Chlorocebus sabaeus MTHFD1L – Methylenetetrahydrofolate dehydrogenase (NADP+ dependent) 1 like

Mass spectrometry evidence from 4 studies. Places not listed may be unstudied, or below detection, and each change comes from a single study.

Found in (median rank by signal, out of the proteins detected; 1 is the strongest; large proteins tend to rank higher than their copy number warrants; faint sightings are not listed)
- COS-7 cells	rank 860 of 7900 (1 study)
- Vero E6 cells	rank 2000 of 5100 (2 studies, 1500 to 2400)
- Vero E6 cells (Chlorocebus sabaeus with Severe acute respiratory syndrome coronavirus 2)	rank 2600 of 4400 (3 studies, 2100 to 2800)